**msh2, DNA mismatch repair protein in Danio rerio [Q803R6]**

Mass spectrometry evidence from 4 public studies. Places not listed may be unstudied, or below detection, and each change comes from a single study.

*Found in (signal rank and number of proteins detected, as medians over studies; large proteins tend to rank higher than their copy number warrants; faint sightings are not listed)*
- sperm | rank 450 of 4700 (1 study)
- PAC2 cells | rank 1500 of 6400 (1 study)
- larva | rank 3300 of 6000 (1 study)
- larval trunk | rank 4000 of 6800 (1 study)

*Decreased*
- day 14 (stationary phase) vs day 8 (exponential phase) — zebrafish PAC2 embryonic cell line cultured cells — 2.2-fold (n=4)
- day 28 (late stationary phase) vs day 4 (early exponential phase) — zebrafish PAC2 embryonic cell line cultured cells — 4.8-fold (n=3)
- day 18 (early stationary phase) vs day 7 (mid-exponential phase) — zebrafish PAC2 embryonic cell line cultured cells — 4.2-fold (n=3)